Znrf2, E3 ubiquitin-protein ligase ZNRF2, Rattus norvegicus [M0RBD9]

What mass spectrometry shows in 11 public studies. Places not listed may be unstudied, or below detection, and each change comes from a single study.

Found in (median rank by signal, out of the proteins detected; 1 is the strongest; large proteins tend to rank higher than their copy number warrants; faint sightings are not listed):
skeletal muscle — rank 480 of 3400 (1 study)
spinal cord — rank 2200 of 7100 (1 study)
urine — rank 1300 of 1900 (1 study)
kidney — rank 2700 of 7300 (3 studies, 1000 to 4600)
cardiomyocytes — rank 2100 of 4000 (1 study)
liver — rank 2600 of 5900 (2 studies, 2300 to 2900)
lung — rank 3500 of 7600 (2 studies, 690 to 6400)
neurointermediate lobe of pituitary — rank 4600 of 7000 (1 study)
INS-1E cells — rank 5800 of 10000 (1 study)
bone marrow mesenchymal stromal cells — rank 5000 of 7300 (1 study)

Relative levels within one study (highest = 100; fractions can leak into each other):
skeletal muscle 100, testis 39, lung 33, kidney 25

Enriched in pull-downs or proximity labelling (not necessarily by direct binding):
wild-type 14-3-3 pull-down vs K49E mutant 14-3-3 pull-down, both with vehicle [GST-14-3-3 epsilon pull-downs from cortical neuron lysate of embryonic rats]: quantified only in WT vehicle (n=3)

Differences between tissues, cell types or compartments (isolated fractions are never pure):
cytoplasm vs total lysate [Rattus norvegicus INS-1E cells]: 2.1x lower (n=3)
membrane fraction vs total lysate [Rattus norvegicus INS-1E cells]: 3.4x lower (n=3)
leg muscle vs kidney [Rattus norvegicus]: 4.3x higher (n=4)
testis vs kidney [Rattus norvegicus]: 1.6x higher (n=4)